**ZAN (Zonadhesin) in Sus scrofa [A0A5G2QZP6]**

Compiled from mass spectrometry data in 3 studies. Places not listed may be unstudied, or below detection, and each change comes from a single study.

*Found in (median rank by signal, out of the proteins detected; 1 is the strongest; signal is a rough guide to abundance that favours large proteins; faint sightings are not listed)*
• sperm — rank 72 of 1700 (1 study)
• sperm — rank 140 of 1800 (1 study)

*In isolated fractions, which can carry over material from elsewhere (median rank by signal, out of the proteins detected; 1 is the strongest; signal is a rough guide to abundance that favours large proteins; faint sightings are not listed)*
• seminal plasma, extracellular vesicles — rank 350 of 1800 (1 study)